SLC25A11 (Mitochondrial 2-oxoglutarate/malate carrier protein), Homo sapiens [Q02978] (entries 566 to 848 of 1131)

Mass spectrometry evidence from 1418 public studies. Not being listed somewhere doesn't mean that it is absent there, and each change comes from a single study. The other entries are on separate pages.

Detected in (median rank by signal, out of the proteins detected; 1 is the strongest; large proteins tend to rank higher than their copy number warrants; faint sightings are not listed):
• iPSC-derived podocytes — #1100 of 3400 (1 study)
• Ewing sarcoma cells — #1600 of 7300 (1 study)
• bone marrow leukemic blasts — #900 of 2200 (1 study)
• intervertebral disc — #720 of 1400 (1 study)
• THP-1 cells — #1300 of 4400 (19 studies, middle half 930 to 1700)
• RKO cells — #1500 of 5600 (8 studies, middle half 870 to 2300)
• BJ-5ta cells — #1600 of 6400 (1 study)
• MelJuSo cells — #1400 of 5000 (2 studies, 910 to 1900)
• neural stem cell spheroids — #1000 of 2600 (1 study)
• K562 cells — #1500 of 6000 (20 studies, middle half 880 to 2000)
• NALM-6 cells — #1800 of 8100 (1 study)
• colon cancer cells — #1500 of 6100 (1 study)
• lymphoblastoid cells — #1200 of 3600 (2 studies)
• BEAS-2B cells — #1400 of 5100 (2 studies, 710 to 2100)
• iPSC-derived astrocytes (Homo sapiens with JC polyomavirus) — #1700 of 7600 (1 study)
• SCC13 cells — #1300 of 4400 (1 study)
• SET-2 cells — #1500 of 5900 (1 study)
• mesenchymal stem cells — #1100 of 3300 (3 studies, 270 to 4000)
• cholangiocytes — #1700 of 7500 (1 study)
• ML-2 cells — #1500 of 5800 (1 study)
• MOLT-4 cells — #1500 of 5600 (2 studies, 1200 to 1700)
• prostate — #1300 of 4700 (2 studies, 1200 to 1500)
• pelvis — #1500 of 5400 (1 study)
• HBEC3-KT cells — #1300 of 4600 (1 study)
• brain endothelial cells — #1800 of 8500 (1 study)
• iPSC-derived myoblasts — #1500 of 5700 (1 study)
• HGEK-16 gingival keratinocytes (Homo sapiens with Aggregatibacter aphrophilus) — #1100 of 3300 (1 study)
• pancreatic tumor stroma — #880 of 1900 (1 study)
• iPSC-derived neuronal cells — #1700 of 7600 (1 study)
• kidney endothelial cells — #1800 of 8500 (1 study)
• LUHMES cells — #1400 of 4700 (2 studies, 1200 to 1600)
• adrenal medulla — #990 of 2400 (1 study)
• fibroblasts (Homo sapiens with Human betaherpesvirus 5) — #1700 of 6900 (1 study)
• KMS-34 cells — #1400 of 4700 (1 study)
• Caki-2 cells — #1200 of 3300 (1 study)
• blastocyst — #1500 of 5800 (1 study)
• pancreatic β-like cell spheroids — #980 of 2400 (1 study)
• gastric tumor tissue immune cells — #820 of 1600 (1 study)
• lens — #640 of 980 (1 study)
• HPAC cells — #1300 of 4100 (2 studies, 1200 to 1400)
• 3D bone model — #1200 of 3300 (1 study)
• ALL-SIL cells — #1200 of 3300 (1 study)
• ARPE-19 cells — #1700 of 6600 (2 studies, 1400 to 1900)
• anus — #1000 of 2600 (1 study)
• trigeminal ganglion — #980 of 2300 (1 study)
• SK-N-SH cells (Homo sapiens with Japanese encephalitis virus) — #1200 of 3200 (1 study)
• Huh7 cells (Homo sapiens with Dengue virus) — #880 of 1800 (1 study)
• LOUCY cells — #1300 of 3600 (1 study)
• bone marrow mesenchymal progenitor cells — #1200 of 3500 (1 study)
• SKOV3-IP1 cells — #1700 of 6300 (1 study)
• HK-2 cells — #1400 of 4600 (2 studies, 910 to 1900)
• dermal lymphatic endothelial cells — #1400 of 4600 (1 study)
• HCT116 cells — #1500 of 5300 (33 studies, middle half 1100 to 2000)
• SF188 cells — #1100 of 2800 (1 study)
• TEX cells — #1700 of 6800 (1 study)
• skull — #1400 of 4200 (2 studies, 940 to 1800)
• pancreatic stroma — #1600 of 5300 (1 study)
• BPH1 cells — #850 of 1600 (1 study)
• HLE-B3 cells — #1500 of 4600 (1 study)
• N/TERT keratinocytes — #1500 of 4700 (1 study)
• H460 cells — #1500 of 4800 (2 studies, 1200 to 1800)
• THP-1 macrophages (Homo sapiens with Vaccinia virus) — #1800 of 7200 (1 study)
• mature scar — #810 of 1400 (1 study)
• HGEK-16 gingival keratinocytes (Homo sapiens with Aggregatibacter aphrophilus with Aggregatibacter actinomycetemcomitans) — #1200 of 3300 (1 study)
• dermis — #1100 of 2500 (2 studies, 660 to 1500)
• seminal vesicle — #920 of 1800 (1 study)
• intestinal epithelial cell monolayers — #1600 of 5500 (1 study)
• cancer cell lines — #1800 of 6900 (2 studies, 1600 to 2000)
• fibroblastic foci — #970 of 2000 (2 studies, 870 to 1100)
• GAMG cells — #1800 of 7000 (2 studies, 1200 to 2400)
• HUVEC-CS cells — #1700 of 5900 (1 study)
• MCF7-TR cells — #780 of 1300 (1 study)
• SK-N-SH cells (Homo sapiens with West Nile virus) — #1200 of 3200 (1 study)
• intestine — #1100 of 2600 (1 study)
• HEL92.1.7 cells — #1700 of 5800 (1 study)
• lung microvascular endothelial cells — #1500 of 4600 (1 study)
• gingiva — #840 of 1400 (1 study)
• EOL-1 cells — #1700 of 5900 (1 study)
• endometrium — #1400 of 4000 (1 study)
• Hs 766T cells — #1100 of 2400 (2 studies, 910 to 1300)
• pancreatic ductal adenocarcinoma cells — #850 of 1400 (1 study)
• KCNR cells — #2100 of 8700 (1 study)
• SD-1 cells — #1700 of 5700 (1 study)
• neuroblastoma cells — #1400 of 3800 (1 study)
• WM-266-4 cells — #1100 of 2500 (1 study)
• HGEK-16 gingival keratinocytes — #1300 of 3100 (1 study)
• RMG-1 cells — #1100 of 2500 (1 study)
• colon goblet cells — #1900 of 6800 (1 study)
• A549 cells (Homo sapiens with Simian adenovirus Y25 with Severe acute respiratory syndrome coronavirus 2) — #1800 of 6400 (1 study)
• bone marrow mesenchymal stem cells — #1400 of 4000 (3 studies, 750 to 1700)
• metastatic tumor — #1000 of 2100 (1 study)
• A549 cells (Homo sapiens with Severe acute respiratory syndrome coronavirus 2) — #1500 of 4100 (4 studies, 710 to 1800)
• HFFF2 cells (Homo sapiens with Human betaherpesvirus 5) — #1900 of 6800 (1 study)
• SK-N-BE(2)-C cells — #1600 of 4700 (1 study)
• cultured breast cell line — #1900 of 6900 (1 study)
• endothelial colony forming cells — #2100 of 8300 (1 study)
• bone marrow reticulocytes — #970 of 1700 (1 study)
• ovarian carcinoma — #1600 of 4400 (1 study)
• OCI-AML5 cells — #1800 of 5900 (1 study)
• aortic smooth muscle cells — #1700 of 5300 (1 study)
• skull bone marrow — #1600 of 4300 (1 study)
• colorectal adenoma — #1700 of 5200 (2 studies, 1500 to 2000)
• endometrial stromal cells — #850 of 1300 (1 study)
• AC16 cells (Homo sapiens with Severe acute respiratory syndrome coronavirus 2) — #1600 of 4400 (1 study)
• iPSC-derived cardiomyocyte differentiation culture — #1600 of 4400 (1 study)
• HMEC-1 cells — #1400 of 3300 (1 study)
• head and neck squamous cell carcinoma tumor — #2300 of 9200 (1 study)
• SNU-387 cells — #1900 of 6300 (2 studies, 1100 to 2700)
• OCI-AML3 cells — #1600 of 4300 (3 studies, 1200 to 2200)
• ERα-CALUX cells — #1700 of 4700 (1 study)
• OVCAR-8 cells — #1900 of 6000 (3 studies, 790 to 2000)
• MOLM-13 cells — #1900 of 5800 (3 studies, 810 to 2200)
• myotubes — #1200 of 2500 (3 studies, 260 to 1300)
• NT2-D1 cells — #1700 of 4800 (1 study)
• Ramos cells — #1600 of 4500 (5 studies, 950 to 1900)
• meibomian gland carcinoma cells — #1500 of 3800 (1 study)
• LM3 cells — #1800 of 5300 (1 study)
• HGEK-16 gingival keratinocytes (Homo sapiens with Aggregatibacter actinomycetemcomitans) — #1400 of 3300 (1 study)
• gastric tumor stroma — #990 of 1500 (1 study)
• SIG-M5 cells — #1900 of 5800 (1 study)
• amnion — #1200 of 2100 (1 study)
• pericytes (Homo sapiens with Human immunodeficiency virus 1 with Severe acute respiratory syndrome coronavirus 2) — #2000 of 6500 (1 study)
• HD-MB03 cells — #1700 of 4300 (2 studies, 840 to 2500)
• K029A cells — #2000 of 6300 (1 study)
• giant cell tumor of bone cells — #2100 of 7000 (1 study)
• SUIT-2 cells — #1200 of 2300 (2 studies, 1100 to 1300)
• Huh7 cells (Homo sapiens with Zika virus) — #1100 of 1800 (1 study)
• triple-negative breast cancer cells — #1200 of 2300 (1 study)
• OMM2.5 cells — #1500 of 3400 (1 study)
• Burkitt lymphoma tumor — #1800 of 4900 (1 study)
• hTERT RPE-1 cells — #2200 of 7100 (3 studies, 1500 to 2200)
• stem cell-derived cerebral organoids — #1900 of 5600 (1 study)
• monocytes — #1400 of 2900 (4 studies, 340 to 1700)
• JJN-3 cells — #2400 of 8400 (1 study)
• hTERT-BJ-5ta fibroblasts — #1300 of 2300 (1 study)
• ileum — #1600 of 3500 (1 study)
• Mast97 cells — #2500 of 8700 (1 study)
• LS1034 cells — #2300 of 7900 (1 study)
• 451Lu cells — #1700 of 4000 (1 study)
• Caki-1 cells — #1400 of 2800 (2 studies)
• H226 cells — #1500 of 3100 (1 study)
• MM.1S cells — #2000 of 5600 (8 studies, middle half 1200 to 2600)
• bronchial epithelial cells — #1600 of 3700 (3 studies, 800 to 2600)
• U2OS cells — #1900 of 5000 (15 studies, middle half 1400 to 2400)
• pericytes (Homo sapiens with Severe acute respiratory syndrome coronavirus 2) — #2200 of 6500 (1 study)
• SiHa cells (Homo sapiens with Human papillomavirus type 16) — #1700 of 3900 (1 study)
• epidermis of skin equivalent — #1600 of 3700 (1 study)
• Huh7 cells (Homo sapiens with Poliovirus) — #1100 of 1800 (1 study)
• RPMI-8226 cells — #2100 of 6200 (2 studies, 1700 to 2600)
• colon organoids — #2000 of 5400 (2 studies, 610 to 3400)
• embryoid bodies — #2300 of 7200 (1 study)
• UT-7 cells — #2100 of 5900 (1 study)
• MKN cells — #1300 of 2200 (1 study)
• exocrine pancreas parenchyma — #1400 of 2500 (1 study)
• SCaBER cells — #2000 of 5400 (1 study)
• ACH-3P cells — #1400 of 2600 (1 study)
• foreskin fibroblasts — #1500 of 3000 (3 studies, 1100 to 2100)
• testis — #2100 of 5700 (1 study)
• NB4 cells — #2200 of 6000 (1 study)
• coronary artery smooth muscle cells — #1800 of 4000 (1 study)
• HFFF2 cells — #2300 of 6700 (1 study)
• RS4;11 cells — #2100 of 5800 (1 study)
• NCI-H292 cells — #1300 of 2000 (1 study)
• SUIT-2.028 cells — #1200 of 1700 (1 study)
• PL45 cells — #1400 of 2500 (1 study)
• OCI-AML2 cells — #2100 of 5200 (2 studies, 1700 to 2400)
• tumor-associated macrophages — #1900 of 4700 (2 studies, 1000 to 2900)
• RPE1 cells — #1800 of 3800 (4 studies, 1400 to 2100)
• hESC-derived organoids — #2400 of 7200 (1 study)
• oral squamous cell carcinoma — #1900 of 4600 (1 study)
• stratum corneum — #1700 of 3500 (1 study)
• myoblasts (Homo sapiens with Zika virus) — #1600 of 3300 (1 study)
• naive pluripotent stem cells — #1900 of 4300 (1 study)
• NUGC cells — #1400 of 2200 (1 study)
• MAST109 cells — #2700 of 8700 (1 study)
• dermal microvascular endothelial cells — #2400 of 6700 (2 studies, 1400 to 3300)
• blood — #1700 of 3400 (1 study)
• vertebra — #2200 of 5700 (1 study)
• thrombus — #1400 of 2300 (1 study)
• U937 cells — #2200 of 5800 (5 studies, 1500 to 3000)
• RPTEC/TERT1 cells — #1700 of 3300 (2 studies, 1200 to 2200)
• adipose-derived stem cells — #1600 of 3100 (1 study)
• Mono-Mac-6 cells — #2300 of 6000 (1 study)
• KG-1 cells — #2300 of 6000 (1 study)
• HPDE cells — #1500 of 2500 (1 study)
• tonsil — #1800 of 3600 (2 studies, 1400 to 2200)
• olfactory neuroepithelial cells — #1600 of 2900 (1 study)
• CD34+ hematopoietic stem/progenitor cells — #2500 of 7000 (1 study)
• pancreatic cancer cell lines — #1800 of 3500 (1 study)
• brainstem organoids — #1700 of 3000 (1 study)
• HFFF-TERT fibroblasts (Homo sapiens with Vaccinia virus) — #2600 of 6900 (2 studies, 2500 to 2600)
• HFFF-TERT fibroblasts — #2500 of 6900 (2 studies, 2500 to 2600)
• fibroblasts (Homo sapiens with human cytomegalovirus) — #2500 of 6600 (1 study)
• circulating osteoprogenitor cells — #1700 of 2900 (1 study)
• B cells — #1700 of 2900 (3 studies, 950 to 1800)
• CFPAC-1 cells — #1500 of 2200 (2 studies, 1400 to 1500)
• SKM-1 cells — #2400 of 6000 (1 study)
• SW48 cells — #1800 of 3400 (1 study)
• MCF7 and T47D cells — #2700 of 7400 (1 study)
• tumor — #2500 of 6200 (1 study)
• MM6 cells — #2400 of 5900 (1 study)
• THP-1 cells (Homo sapiens with Mycobacterium marinum) — #1800 of 3100 (1 study)
• 92-1 cells — #1700 of 2900 (1 study)
• PL-21 cells — #2500 of 5700 (1 study)
• HL-60 cells — #2400 of 5500 (4 studies, 2200 to 3300)
• Kasumi-1 cells — #2400 of 5200 (2 studies, 2200 to 2500)
• SK-N-SH cells (Homo sapiens with Severe acute respiratory syndrome coronavirus 2) — #2200 of 4600 (1 study)
• KBM-7 cells — #2900 of 7500 (1 study)
• WI-38 cells — #1700 of 2500 (1 study)
• low-grade serous ovarian carcinoma cell lines — #2500 of 5500 (1 study)
• TIG-3 cells — #2700 of 6700 (1 study)
• luminal progenitor cells — #2600 of 5800 (1 study)
• CHME3 cells — #2100 of 3800 (1 study)
• SNU-C5 cells (Homo sapiens with Escherichia coli) — #3200 of 9100 (1 study)
• SeAx cells — #2000 of 3500 (1 study)
• KGN cells — #2200 of 4100 (3 studies, 1300 to 2300)
• EBC-1 cells — #2400 of 5000 (2 studies, 1900 to 2900)
• mitral valve — #1900 of 3000 (1 study)
• bronchial epithelial cells (Homo sapiens with Severe acute respiratory syndrome-related coronavirus) — #2500 of 5400 (1 study)
• OKF6/TERT1 cells — #2200 of 4100 (1 study)
• myoblasts — #2000 of 3400 (1 study)
• transplanted colon organoids — #2400 of 4700 (1 study)
• ovarian clear cell carcinoma cells — #2700 of 6100 (1 study)
• BxPC-3 cells — #2000 of 3300 (3 studies, 1500 to 2000)
• PLB-985 cells — #2700 of 5900 (1 study)
• KG-1a cells — #2700 of 6000 (1 study)
• HFFF-TERT fibroblasts (Homo sapiens with Human betaherpesvirus 5) — #3000 of 7000 (2 studies, 2900 to 3000)
• A431/CCKBR cells — #2100 of 3500 (1 study)
• choroid plexus organoids — #2900 of 6300 (1 study)
• SNU-C5 cells — #3200 of 8000 (1 study)
• epithelial cells — #2000 of 2900 (1 study)
• hematopoietic stem cells — #2200 of 3500 (1 study)
• bronchial epithelial cells (Homo sapiens with Severe acute respiratory syndrome coronavirus 2) — #2700 of 5400 (1 study)
• aortic valve — #2300 of 3800 (1 study)
• ME-1 cells — #2800 of 5800 (1 study)
• H1975 cells — #2100 of 3000 (1 study)
• Flp-In 293 cells — #3300 of 7700 (1 study)
• HFFF-TERT fibroblasts (Homo sapiens with human cytomegalovirus) — #2900 of 5800 (1 study)
• dental pulp stem cells — #2500 of 4400 (1 study)
• MRC-5 cells — #3000 of 5900 (1 study)
• MRC-5 cells (Homo sapiens with Simian adenovirus Y25 with Severe acute respiratory syndrome coronavirus 2) — #3100 of 5900 (1 study)
• 1BR3-hTERT cells — #3500 of 7400 (1 study)
• EGI-1 cells — #3300 of 5800 (1 study)
• HaCaT cells (Homo sapiens with Human alphaherpesvirus 1) — #3400 of 5800 (1 study)
• T2 cells — #3100 of 4700 (1 study)
• fibroblasts (Homo sapiens with Murine respirovirus) — #3900 of 7300 (1 study)
• RC-K8 cells — #4300 of 7800 (1 study)
• LM2 cells — #4300 of 7400 (1 study)
• mammary xenograft tumor (Homo sapiens with Mus musculus) — #4700 of 8100 (1 study)
• renal proximal tubular epithelial cells — #5000 of 7500 (1 study)
• renal proximal tubular epithelial cells (Homo sapiens with BK polyomavirus) — #5000 of 7500 (1 study)
• urothelial cells (Homo sapiens with BK polyomavirus) — #5000 of 7500 (1 study)
• urothelial cells — #5100 of 7500 (1 study)

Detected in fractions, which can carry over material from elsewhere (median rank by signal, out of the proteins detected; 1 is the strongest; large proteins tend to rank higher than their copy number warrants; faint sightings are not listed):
• angular gyrus, Sarkosyl-soluble fraction — #53 of 4000 (1 study)
• HEK293T cells, mitochondria — #64 of 2800 (3 studies, 35 to 87)
• HAP1 cells, mitochondria — #68 of 2700 (1 study)
• induced pluripotent stem cells, mitochondria-enriched membranes — #88 of 3300 (1 study)
• cerebral cortex, sarkosyl-insoluble fraction — #76 of 1800 (1 study)
• NCI-H358 tumoroids, extracellular matrix extract — #89 of 2500 (1 study)
• substantia nigra, synaptosomes — #58 of 1100 (1 study)
• cerebral cortex, synaptoneurosomes — #130 of 5400 (1 study)
• skeletal muscle, mitochondria-enriched fraction — #63 of 1100 (1 study)
• retinal pigment epithelium, mitochondria-enriched fraction — #140 of 4100 (1 study)
• kidney tubulointerstitium, cellular fraction — #97 of 2000 (1 study)
• SH-SY5Y cells, mitochondria — #120 of 3000 (1 study)
• lung adenocarcinoma cell lines, membranes — #110 of 2200 (1 study)
• cerebral cortex, synaptosomes — #73 of 840 (1 study)
• brain white matter, myelin — #170 of 4600 (1 study)
• glomerulus, cellular fraction — #120 of 2300 (1 study)
• HEK293 cells, polysome fractions 9-10 — #150 of 2900 (1 study)
• HEK293 cells, mitochondria — #150 of 2900 (7 studies, 32 to 470)
• myeloma plasma cells, cell surface — #130 of 2000 (1 study)
• fetal cortex cerebroids, insoluble extracellular matrix fraction — #140 of 2500 (1 study)
• LAPC-4 cells, extracellular vesicles — #230 of 5600 (1 study)
• coronary artery endothelial cells, nucleus — #100 of 1200 (1 study)
• kidney tubulointerstitium, extracellular matrix-enriched fraction — #130 of 1500 (1 study)
• SK-BR-3 cells, membranes — #160 of 2500 (1 study)
• myeloma cell lines, cell surface — #97 of 850 (1 study)
• iPSC-derived motor neurons, synaptosomes — #200 of 3300 (1 study)
• MCF7 cells, membrane and organelle fraction — #150 of 1800 (1 study)
• HCT116 cells, mitochondria — #160 of 1900 (2 studies, 68 to 240)
• activated naive B cells, membranes — #63 of 290 (1 study)
• HEK293F cells, microsomes — #220 of 3500 (1 study)